rplP, Large ribosomal subunit protein uL16 in Clostridioides difficile

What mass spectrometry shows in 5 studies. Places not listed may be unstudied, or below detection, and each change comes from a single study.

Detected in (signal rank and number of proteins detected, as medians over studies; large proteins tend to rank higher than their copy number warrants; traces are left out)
- cultured cells | rank 60 of 1600 (3 studies, 44 to 120)
- cultured cells (Clostridioides difficile with Agathobacter rectalis) | rank 120 of 1700 (1 study)
- spores | rank 570 of 1100 (1 study)

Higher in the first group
- Clostridioides difficile ATCC 9689 cells grown in RCM medium in a transwell bottom chamber; co-culture with Bifidobacterium longum (separated by transwell membrane, 10 h) vs monoculture: 2.1x (n=4)